**Canis lupus HNRNPD – Heterogeneous nuclear ribonucleoprotein D**

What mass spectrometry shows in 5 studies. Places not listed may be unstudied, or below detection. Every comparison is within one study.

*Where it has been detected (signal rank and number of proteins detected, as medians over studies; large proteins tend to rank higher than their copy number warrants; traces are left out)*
  endothelial colony-forming cells; rank 110 of 7200 (1 study)
  SI-6 cells (Canis lupus familiaris with Influenza A virus); rank 160 of 1300 (1 study)
  MDCK cells (Canis lupus familiaris with Influenza A virus); rank 170 of 1300 (1 study)

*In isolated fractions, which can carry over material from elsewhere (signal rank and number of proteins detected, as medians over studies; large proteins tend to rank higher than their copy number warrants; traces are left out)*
  jejunum, mucus; rank 220 of 3500 (1 study)
  ileum, mucus; rank 220 of 3100 (1 study)
  duodenum, mucus; rank 290 of 3300 (1 study)
  MDCK cells, extracellular vesicles; rank 140 of 780 (1 study)
  distal colon, mucus; rank 370 of 3600 (1 study)
  proximal colon, mucus; rank 440 of 3200 (1 study)
  cecum, mucus; rank 480 of 2700 (1 study)
  dog uterine stromal cells, extracellular vesicles; rank 500 of 2200 (1 study)